# High-mobility group nucleosome binding domain 1 (LOC100911295), Rattus norvegicus

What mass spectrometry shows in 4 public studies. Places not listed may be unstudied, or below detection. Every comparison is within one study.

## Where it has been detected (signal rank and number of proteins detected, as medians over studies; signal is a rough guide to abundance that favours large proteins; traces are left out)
R28 cells  rank 630 of 4200 (1 study)
liver microtissues  rank 350 of 880 (1 study)
oligodendrocyte precursor cells  rank 760 of 3400 (1 study)
PC12 cells  rank 2200 of 3600 (1 study)